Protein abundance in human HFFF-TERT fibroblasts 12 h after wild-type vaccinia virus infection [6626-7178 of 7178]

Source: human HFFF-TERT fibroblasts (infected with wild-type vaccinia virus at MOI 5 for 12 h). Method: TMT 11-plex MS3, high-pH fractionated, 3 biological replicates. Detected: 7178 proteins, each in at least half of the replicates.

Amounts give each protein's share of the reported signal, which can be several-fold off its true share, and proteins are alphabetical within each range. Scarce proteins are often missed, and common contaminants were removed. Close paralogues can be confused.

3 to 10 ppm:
gene name	accession	matched species
ABCD4	O14678	Homo sapiens
ACTR6	Q9GZN1	Homo sapiens
ACVR1	Q04771	Homo sapiens
ADAMTS2	O95450	Homo sapiens
ADAT1	Q9BUB4	Homo sapiens
ADCY3	O60266	Homo sapiens
ADCY6	O43306	Homo sapiens
ADM	P35318	Homo sapiens
AFF3	P51826	Homo sapiens
AFG1L	Q8WV93	Homo sapiens
AGPAT1	Q99943	Homo sapiens
AIRIM	Q9NX04	Homo sapiens
ALG12	Q9BV10	Homo sapiens
ALKBH6	Q3KRA9	Homo sapiens
AMACR	Q9UHK6	Homo sapiens
AMBRA1	Q9C0C7	Homo sapiens
AMDHD2	Q9Y303	Homo sapiens
ANAPC16	Q96DE5	Homo sapiens
ANAPC2	Q9UJX6	Homo sapiens
ANGEL2	Q5VTE6	Homo sapiens
ANKIB1	Q9P2G1	Homo sapiens
ANKRD12	Q6UB98	Homo sapiens
ANKRD52	Q8NB46	Homo sapiens
APBA3	O96018	Homo sapiens
APBB1	O00213	Homo sapiens
ARHGAP20	Q9P2F6	Homo sapiens
ARHGAP22	Q7Z5H3	Homo sapiens
ARHGAP32	A7KAX9	Homo sapiens
ARL13B	Q3SXY8	Homo sapiens
ARMC10	Q8N2F6	Homo sapiens
ARRB2	P32121	Homo sapiens
ARRDC1	Q8N5I2	Homo sapiens
ASAP3	Q8TDY4	Homo sapiens
ATF4	P18848	Homo sapiens
ATF6	P18850	Homo sapiens
ATG10	Q9H0Y0	Homo sapiens
ATG4A	Q8WYN0	Homo sapiens
ATP10D	Q9P241	Homo sapiens
ATP11A	P98196	Homo sapiens
ATP6AP2	O75787	Homo sapiens
ATP9B	O43861	Homo sapiens
ATPAF2	Q8N5M1	Homo sapiens
ATXN1L	P0C7T5	Homo sapiens
AURKB	Q96GD4	Homo sapiens
B3GNT9	Q6UX72	Homo sapiens
BARD1	Q99728	Homo sapiens
BBS9	Q3SYG4	Homo sapiens
BCOR	Q6W2J9	Homo sapiens
BCS1L	Q9Y276	Homo sapiens
BEND3	Q5T5X7	Homo sapiens
BLOC1S4	Q9NUP1	Homo sapiens
BLTP1	Q2LD37	Homo sapiens
BNC2	Q6ZN30	Homo sapiens
BNIP3	Q12983	Homo sapiens
BORCS7	Q96B45	Homo sapiens
BORCS8	Q96FH0	Homo sapiens
BRI3BP	Q8WY22	Homo sapiens
BRIP1	Q9BX63	Homo sapiens
BRPF3	Q9ULD4	Homo sapiens
BTBD10	Q9BSF8	Homo sapiens
BUD13	Q9BRD0	Homo sapiens
C15orf40	Q8WUR7	Homo sapiens
C1orf43	Q9BWL3	Homo sapiens
C1R	P00736	Homo sapiens
C1RL	Q9NZP8	Homo sapiens
C2CD2L	O14523	Homo sapiens
C2CD3	Q4AC94	Homo sapiens
C3orf38	Q5JPI3	Homo sapiens
CACHD1	Q5VU97	Homo sapiens
CACNA1C	Q13936	Homo sapiens
CAMKMT	Q7Z624	Homo sapiens
CARD10	Q9BWT7	Homo sapiens
CASP8AP2	Q9UKL3	Homo sapiens
CBX6	O95503	Homo sapiens
CCDC28A	Q8IWP9	Homo sapiens
CCDC28B	Q9BUN5	Homo sapiens
CCNDBP1	O95273	Homo sapiens
CCNY	Q8ND76	Homo sapiens
CD320	Q9NPF0	Homo sapiens
CDC20	Q12834	Homo sapiens
CDC25C	P30307	Homo sapiens
CDCA3	Q99618	Homo sapiens
CEBPD	P49716	Homo sapiens
CENPH	Q9H3R5	Homo sapiens
CENPT	Q96BT3	Homo sapiens
CEP76	Q8TAP6	Homo sapiens
CEPT1	Q9Y6K0	Homo sapiens
CFAP20	Q9Y6A4	Homo sapiens
CHCHD2	Q9Y6H1	Homo sapiens
CHCHD5	Q9BSY4	Homo sapiens
CHST12	Q9NRB3	Homo sapiens
CIAO3	Q9H6Q4	Homo sapiens
CILK1	Q9UPZ9	Homo sapiens
CLEC11A	Q9Y240	Homo sapiens
CLGN	O14967	Homo sapiens
CLIP3	Q96DZ5	Homo sapiens
CNOT6L	Q96LI5	Homo sapiens
CNOT8	Q9UFF9	Homo sapiens
COPS9	Q8WXC6	Homo sapiens
COQ6	Q9Y2Z9	Homo sapiens
COX11	Q9Y6N1	Homo sapiens
CPS1	P31327	Homo sapiens
CPTP	Q5TA50	Homo sapiens
CRADD	P78560	Homo sapiens
CRTC1	Q6UUV9	Homo sapiens
CST3	P01034	Homo sapiens
CTDSP1	Q9GZU7	Homo sapiens
CTSO	P43234	Homo sapiens
CXXC5	Q7LFL8	Homo sapiens
CYBA	P13498	Homo sapiens
CYTH2	Q99418	Homo sapiens
DACT3	Q96B18	Homo sapiens
DAZAP2	Q15038	Homo sapiens
DCBLD2	Q96PD2	Homo sapiens
DCLRE1C	Q96SD1	Homo sapiens
DCN	P07585	Homo sapiens
DDX60	Q8IY21	Homo sapiens
DEF6	Q9H4E7	Homo sapiens
DENND4C	Q5VZ89	Homo sapiens
DENND5A	Q6IQ26	Homo sapiens
DENND6A	Q8IWF6	Homo sapiens
DERL1	Q9BUN8	Homo sapiens
DERL2	Q9GZP9	Homo sapiens
DISC1	Q9NRI5	Homo sapiens
DIXDC1	Q155Q3	Homo sapiens
DNAJC30	Q96LL9	Homo sapiens
DNAL1	Q4LDG9	Homo sapiens
DNLZ	Q5SXM8	Homo sapiens
DOT1L	Q8TEK3	Homo sapiens
DPH1	Q9BZG8	Homo sapiens
DTNBP1	Q96EV8	Homo sapiens
DUSP14	O95147	Homo sapiens
DYNC2I2	Q96EX3	Homo sapiens
EEF1A1	P68104	Homo sapiens
EFCAB7	A8K855	Homo sapiens
ELF2	Q15723	Homo sapiens
ELK1	P19419	Homo sapiens
EME1	Q96AY2	Homo sapiens
ENTPD7	Q9NQZ7	Homo sapiens
EPB41L5	Q9HCM4	Homo sapiens
EPC1	Q9H2F5	Homo sapiens
EPC2	Q52LR7	Homo sapiens
ERAL1	O75616	Homo sapiens
EVA1B	Q9NVM1	Homo sapiens
FAAP100	Q0VG06	Homo sapiens
FAM193A	P78312	Homo sapiens
FAM210A	Q96ND0	Homo sapiens
FAM219B	Q5XKK7	Homo sapiens
FAM83D	Q9H4H8	Homo sapiens
FANCB	Q8NB91	Homo sapiens
FANCD2	Q9BXW9	Homo sapiens
FASTKD3	Q14CZ7	Homo sapiens
FBXO22	Q8NEZ5	Homo sapiens
FBXO4	Q9UKT5	Homo sapiens
FBXO45	P0C2W1	Homo sapiens
FBXW5	Q969U6	Homo sapiens
FGD6	Q6ZV73	Homo sapiens
FKRP	Q9H9S5	Homo sapiens
FKTN	O75072	Homo sapiens
FLI1	Q01543	Homo sapiens
FOXM1	Q08050	Homo sapiens
FOXP4	Q8IVH2	Homo sapiens
FRA10AC1	Q70Z53	Homo sapiens
GATAD1	Q8WUU5	Homo sapiens
GATB	O75879	Homo sapiens
GATC	O43716	Homo sapiens
GDF15	Q99988	Homo sapiens
GET1	O00258	Homo sapiens
GLI3	P10071	Homo sapiens
GLRX2	Q9NS18	Homo sapiens
GMEB2	Q9UKD1	Homo sapiens
GON4L	Q3T8J9	Homo sapiens
GPBP1	Q86WP2	Homo sapiens
GTF2H4	Q92759	Homo sapiens
GTF2H5	Q6ZYL4	Homo sapiens
HDAC5	Q9UQL6	Homo sapiens
HDAC8	Q9BY41	Homo sapiens
HDDC3	Q8N4P3	Homo sapiens
HDHD3	Q9BSH5	Homo sapiens
HECW1	Q76N89	Homo sapiens
HES1	Q14469	Homo sapiens
HFE	Q30201	Homo sapiens
HLA-F	P30511	Homo sapiens
HMGXB3	Q12766	Homo sapiens
HOMER1	Q86YM7	Homo sapiens
HOXA10	P31260	Homo sapiens
ICE1	Q9Y2F5	Homo sapiens
IFT25	Q9Y547	Homo sapiens
IFT43	Q96FT9	Homo sapiens
IGFBP4	P22692	Homo sapiens
IL17RA	Q96F46	Homo sapiens
IL18	Q14116	Homo sapiens
ING3	Q9NXR8	Homo sapiens
ING4	Q9UNL4	Homo sapiens
IRF2	P14316	Homo sapiens
IRF2BP2	Q7Z5L9	Homo sapiens
ITGB1BP1	O14713	Homo sapiens
ITPRIPL2	Q3MIP1	Homo sapiens
JADE1	Q6IE81	Homo sapiens
JAK2	O60674	Homo sapiens
JAK3	P52333	Homo sapiens
JAM3	Q9BX67	Homo sapiens
KAT2A	Q92830	Homo sapiens
KCTD13	Q8WZ19	Homo sapiens
KCTD18	Q6PI47	Homo sapiens
KCTD20	Q7Z5Y7	Homo sapiens
KDM4A	O75164	Homo sapiens
KHNYN	O15037	Homo sapiens
KIAA0586	Q9BVV6	Homo sapiens
KIF18A	Q8NI77	Homo sapiens
KLF12	Q9Y4X4	Homo sapiens
KMT2B	Q9UMN6	Homo sapiens
KRCC1	Q9NPI7	Homo sapiens
LAMA1	P25391	Homo sapiens
LAMTOR3	Q9UHA4	Homo sapiens
LCMT2	O60294	Homo sapiens
LGALS3BP	Q08380	Homo sapiens
LIN9	Q5TKA1	Homo sapiens
LIPA	P38571	Homo sapiens
LMTK2	Q8IWU2	Homo sapiens
LOXL1	Q08397	Homo sapiens
LRP12	Q9Y561	Homo sapiens
LRP6	O75581	Homo sapiens
LRRC14	Q15048	Homo sapiens
LRRC15	Q8TF66	Homo sapiens
LSM5	Q9Y4Y9	Homo sapiens
LYSMD3	Q7Z3D4	Homo sapiens
LYST	Q99698	Homo sapiens
MACIR	Q96GV9	Homo sapiens
MAD2L1BP	Q15013	Homo sapiens
MAFG	O15525	Homo sapiens
MAGED4	Q96JG8	Homo sapiens
MAMLD1	Q13495	Homo sapiens
MAP3K1	Q13233	Homo sapiens
MAP3K6	O95382	Homo sapiens
MAP4K2	Q12851	Homo sapiens
MAP6	Q96JE9	Homo sapiens
MARF1	Q9Y4F3	Homo sapiens
MAU2	Q9Y6X3	Homo sapiens
MCOLN1	Q9GZU1	Homo sapiens
MED10	Q9BTT4	Homo sapiens
MED19	A0JLT2	Homo sapiens
MED26	O95402	Homo sapiens
MEIS2	O14770	Homo sapiens
METTL9	Q9H1A3	Homo sapiens
MEX3C	Q5U5Q3	Homo sapiens
MEX3D	Q86XN8	Homo sapiens
MIER3	Q7Z3K6	Homo sapiens
MIS18BP1	Q6P0N0	Homo sapiens
MITD1	Q8WV92	Homo sapiens
MKRN4P	Q13434	Homo sapiens
MLLT11	Q13015	Homo sapiens
MLLT6	P55198	Homo sapiens
MLYCD	O95822	Homo sapiens
MMTAG2	Q9BU76	Homo sapiens
MPP2	Q14168	Homo sapiens
MRPL23	Q16540	Homo sapiens
MSANTD4	Q8NCY6	Homo sapiens
MSX2	P35548	Homo sapiens
MTNAP1	Q9BSJ5	Homo sapiens
MUL1	Q969V5	Homo sapiens
MUS81	Q96NY9	Homo sapiens
MVB12B	Q9H7P6	Homo sapiens
MYO19	Q96H55	Homo sapiens
NAA38	Q9BRA0	Homo sapiens
NAAA	Q02083	Homo sapiens
NARF	Q9UHQ1	Homo sapiens
NDFIP2	Q9NV92	Homo sapiens
NEDD9	Q14511	Homo sapiens
NEIL2	Q969S2	Homo sapiens
NFASC	O94856	Homo sapiens
NFE2L1	Q14494	Homo sapiens
NFYC	Q13952	Homo sapiens
NGRN	Q9NPE2	Homo sapiens
NLRX1	Q86UT6	Homo sapiens
NOL3	O60936	Homo sapiens
NOL4L	Q96MY1	Homo sapiens
NSUN4	Q96CB9	Homo sapiens
NSUN6	Q8TEA1	Homo sapiens
NUDT19	A8MXV4	Homo sapiens
NUDT3	O95989	Homo sapiens
NYNRIN	Q9P2P1	Homo sapiens
OFD1	O75665	Homo sapiens
OPG121	P04311	Vaccinia virus
OPG163	Q01232	Vaccinia virus
OSGEPL1	Q9H4B0	Homo sapiens
p28	P17366	Vaccinia virus
PAN2	Q504Q3	Homo sapiens
PANK2	Q9BZ23	Homo sapiens
PARP12	Q9H0J9	Homo sapiens
PCDHGA10	Q9Y5H3	Homo sapiens
PCMTD1	Q96MG8	Homo sapiens
PDE4B	Q07343	Homo sapiens
PEG10	Q86TG7	Homo sapiens
PEX6	Q13608	Homo sapiens
PFKFB4	Q16877	Homo sapiens
PHF8	Q9UPP1	Homo sapiens
PHLPP2	Q6ZVD8	Homo sapiens
PIK3CD	O00329	Homo sapiens
PIMREG	Q9BSJ6	Homo sapiens
PINK1	Q9BXM7	Homo sapiens
PJA2	O43164	Homo sapiens
PKNOX1	P55347	Homo sapiens
PKP4	Q99569	Homo sapiens
PLCD3	Q8N3E9	Homo sapiens
PLD2	O14939	Homo sapiens
PLEKHG3	A1L390	Homo sapiens
PMS1	P54277	Homo sapiens
PNMA2	Q9UL42	Homo sapiens
POLG2	Q9UHN1	Homo sapiens
POLK	Q9UBT6	Homo sapiens
POLR3K	Q9Y2Y1	Homo sapiens
POTEI	P0CG38	Homo sapiens
PPARD	Q03181	Homo sapiens
PPL	O60437	Homo sapiens
PPP1R13B	Q96KQ4	Homo sapiens
PPP1R15A	O75807	Homo sapiens
PPP1R3G	B7ZBB8	Homo sapiens
PPP3CC	P48454	Homo sapiens
PPTC7	Q8NI37	Homo sapiens
PRICKLE1	Q96MT3	Homo sapiens
PRKD3	O94806	Homo sapiens
PRMT2	P55345	Homo sapiens
PRMT7	Q9NVM4	Homo sapiens
PRPF40B	Q6NWY9	Homo sapiens
PRXL2B	Q8TBF2	Homo sapiens
PTAR1	Q7Z6K3	Homo sapiens
PTGIS	Q16647	Homo sapiens
PTPMT1	Q8WUK0	Homo sapiens
QNG1	Q5T6V5	Homo sapiens
RAB20	Q9NX57	Homo sapiens
RAB29	O14966	Homo sapiens
RAB3IL1	Q8TBN0	Homo sapiens
RAP1A	P62834	Homo sapiens
RAP2A	P10114	Homo sapiens
RASSF3	Q86WH2	Homo sapiens
RCAN1	P53805	Homo sapiens
RCHY1	Q96PM5	Homo sapiens
RDH10	Q8IZV5	Homo sapiens
RECQL4	O94761	Homo sapiens
REEP2	Q9BRK0	Homo sapiens
REPIN1	Q9BWE0	Homo sapiens
REV3L	O60673	Homo sapiens
REXO1	Q8N1G1	Homo sapiens
RGL1	Q9NZL6	Homo sapiens
RHBDF1	Q96CC6	Homo sapiens
RHOBTB3	O94955	Homo sapiens
RHPN2	Q8IUC4	Homo sapiens
RNF11	Q9Y3C5	Homo sapiens
RNF149	Q8NC42	Homo sapiens
RNF216	Q9NWF9	Homo sapiens
RNF34	Q969K3	Homo sapiens
RNF41	Q9H4P4	Homo sapiens
RPP25L	Q8N5L8	Homo sapiens
RPS6KB2	Q9UBS0	Homo sapiens
RRAD	P55042	Homo sapiens
RSPRY1	Q96DX4	Homo sapiens
RTKN	Q9BST9	Homo sapiens
RTL8C	A6ZKI3	Homo sapiens
RXYLT1	Q9Y2B1	Homo sapiens
S100PBP	Q96BU1	Homo sapiens
SAMD1	Q6SPF0	Homo sapiens
SAMD5	Q5TGI4	Homo sapiens
SAMD8	Q96LT4	Homo sapiens
SCLT1	Q96NL6	Homo sapiens
SELENOF	O60613	Homo sapiens
SEPSECS	Q9HD40	Homo sapiens
SERGEF	Q9UGK8	Homo sapiens
SETD9	Q8NE22	Homo sapiens
SFXN4	Q6P4A7	Homo sapiens
SGO2	Q562F6	Homo sapiens
SH2B1	Q9NRF2	Homo sapiens
SH3BP2	P78314	Homo sapiens
SH3BP5	O60239	Homo sapiens
SHQ1	Q6PI26	Homo sapiens
SIKE1	Q9BRV8	Homo sapiens
SINHCAF	Q9NP50	Homo sapiens
SIX4	Q9UIU6	Homo sapiens
SKAP2	O75563	Homo sapiens
SLC16A2	P36021	Homo sapiens
SLC1A4	P43007	Homo sapiens
SLC20A1	Q8WUM9	Homo sapiens
SLC25A36	Q96CQ1	Homo sapiens
SLC29A1	Q99808	Homo sapiens
SMG5	Q9UPR3	Homo sapiens
SMYD4	Q8IYR2	Homo sapiens
SNAP25	P60880	Homo sapiens
SNRNP48	Q6IEG0	Homo sapiens
SORBS1	Q9BX66	Homo sapiens
SOX12	O15370	Homo sapiens
SPIRE1	Q08AE8	Homo sapiens
SPNS1	Q9H2V7	Homo sapiens
SPRED1	Q7Z699	Homo sapiens
SREBF2	Q12772	Homo sapiens
STC1	P52823	Homo sapiens
STMN3	Q9NZ72	Homo sapiens
STRADA	Q7RTN6	Homo sapiens
STRIP2	Q9ULQ0	Homo sapiens
STYX	Q8WUJ0	Homo sapiens
SUPT20H	Q8NEM7	Homo sapiens
SUV39H2	Q9H5I1	Homo sapiens
SVEP1	Q4LDE5	Homo sapiens
SZT2	Q5T011	Homo sapiens
TAF5L	O75529	Homo sapiens
TAF9	Q16594	Homo sapiens
TANGO2	Q6ICL3	Homo sapiens
TCF3	P15923	Homo sapiens
TCHP	Q9BT92	Homo sapiens
TDG	Q13569	Homo sapiens
TFAP2C	Q92754	Homo sapiens
TFEB	P19484	Homo sapiens
TGFBR2	P37173	Homo sapiens
TGIF1	Q15583	Homo sapiens
THAP4	Q8WY91	Homo sapiens
THNSL1	Q8IYQ7	Homo sapiens
TICAM1	Q8IUC6	Homo sapiens
TIMELESS	Q9UNS1	Homo sapiens
TIPIN	Q9BVW5	Homo sapiens
TLE5	Q08117	Homo sapiens
TMED8	Q6PL24	Homo sapiens
TMEM106A	Q96A25	Homo sapiens
TMEM154	Q6P9G4	Homo sapiens
TMLHE	Q9NVH6	Homo sapiens
TNFRSF12A	Q9NP84	Homo sapiens
TNNI3K	Q59H18	Homo sapiens
TNRC6C	Q9HCJ0	Homo sapiens
TOB1	P50616	Homo sapiens
TOB2	Q14106	Homo sapiens
TOPORS	Q9NS56	Homo sapiens
TPCN1	Q9ULQ1	Homo sapiens
TPRN	Q4KMQ1	Homo sapiens
TREX1	Q9NSU2	Homo sapiens
TRIM11	Q96F44	Homo sapiens
TRIM27	P14373	Homo sapiens
TRIM37	O94972	Homo sapiens
TRIM46	Q7Z4K8	Homo sapiens
TSHZ3	Q63HK5	Homo sapiens
TSPAN4	O14817	Homo sapiens
TSPAN9	O75954	Homo sapiens
TSPYL4	Q9UJ04	Homo sapiens
TTC3	P53804	Homo sapiens
TTC31	Q49AM3	Homo sapiens
TTC7B	Q86TV6	Homo sapiens
TUB	P50607	Homo sapiens
TXNRD3	Q86VQ6	Homo sapiens
TYK2	P29597	Homo sapiens
UBAC2	Q8NBM4	Homo sapiens
UBE2E1	P51965	Homo sapiens
UBE2S	Q16763	Homo sapiens
UBE2T	Q9NPD8	Homo sapiens
USP1	O94782	Homo sapiens
USP3	Q9Y6I4	Homo sapiens
USP30	Q70CQ3	Homo sapiens
USP46	P62068	Homo sapiens
USP9Y	O00507	Homo sapiens
UST	Q9Y2C2	Homo sapiens
UXT	Q9UBK9	Homo sapiens
VEGFA	P15692	Homo sapiens
VGLL3	A8MV65	Homo sapiens
VHL	P40337	Homo sapiens
VMA22	Q96NT0	Homo sapiens
VMP1	Q96GC9	Homo sapiens
VPS26C	O14972	Homo sapiens
VPS72	Q15906	Homo sapiens
VSIG10	Q8N0Z9	Homo sapiens
WDR24	Q96S15	Homo sapiens
WDR35	Q9P2L0	Homo sapiens
WDR73	Q6P4I2	Homo sapiens
WDR83	Q9BRX9	Homo sapiens
WFDC1	Q9HC57	Homo sapiens
WTIP	A6NIX2	Homo sapiens
YIPF6	Q96EC8	Homo sapiens
YY1AP1	Q9H869	Homo sapiens
ZBTB17	Q13105	Homo sapiens
ZBTB40	Q9NUA8	Homo sapiens
ZC3H12A	Q5D1E8	Homo sapiens
ZC3H3	Q8IXZ2	Homo sapiens
ZFAND2A	Q8N6M9	Homo sapiens
ZFAND3	Q9H8U3	Homo sapiens
ZFHX4	Q86UP3	Homo sapiens
ZFPM2	Q8WW38	Homo sapiens
ZFYVE26	Q68DK2	Homo sapiens
ZMAT3	Q9HA38	Homo sapiens
ZMYM1	Q5SVZ6	Homo sapiens
ZNF24	P17028	Homo sapiens
ZNF394	Q53GI3	Homo sapiens
ZNF414	Q96IQ9	Homo sapiens
ZNF507	Q8TCN5	Homo sapiens
ZNF521	Q96K83	Homo sapiens
ZNF771	Q7L3S4	Homo sapiens
ZNG1C	Q5JTY5	Homo sapiens
ZYG11B	Q9C0D3	Homo sapiens

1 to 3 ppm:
symbol	accession
AEBP1	Q8IUX7
AMER1	Q5JTC6
APEX2	Q9UBZ4
BBS2	Q9BXC9
BDP1	A6H8Y1
CCNC	P24863
CDC25B	P30305
CDCA7L	Q96GN5
CLSPN	Q9HAW4
CORIN	Q9Y5Q5
CORO2A	Q92828
CPAP	Q9HC77
DUSP6	Q16828
EFEMP1	Q12805
EPHB4	P54760
ERRFI1	Q9UJM3
FBH1	Q8NFZ0
FOXC2	Q99958
GFOD2	Q3B7J2
IFIT2	P09913
IRAK3	Q9Y616
KCTD17	Q8N5Z5
KLF3	P57682
KLHL21	Q9UJP4
MED21	Q13503
METTL25	Q8N6Q8
NBPF19	A0A087WUL8
NME6	O75414
NRIP1	P48552
PER1	O15534
PRDM5	Q9NQX1
PROSER1	Q86XN7
PTX3	P26022
RARA	P10276
RASGRF2	O14827
RCBTB2	O95199
RGP1	Q92546
RGS17	Q9UGC6
RLIM	Q9NVW2
RNF6	Q9Y252
RRN3	Q9NYV6
SEMA5A	Q13591
SNPH	O15079
STARD4	Q96DR4
SYT11	Q9BT88
TCF7L1	Q9HCS4
TENT2	Q6PIY7
TIGD2	Q4W5G0
TMEM248	Q9NWD8
TMEM59	Q9BXS4
TMEM94	Q12767
TRIM14	Q14142
TRIM23	P36406
TSR3	Q9UJK0
WASH6P	Q9NQA3
ZKSCAN8	Q15776
ZNF282	Q9UDV7
ZNF503	Q96F45
ZNF768	Q9H5H4

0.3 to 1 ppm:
gene name	accession
PNMA1	Q8ND90
RNF187	Q5TA31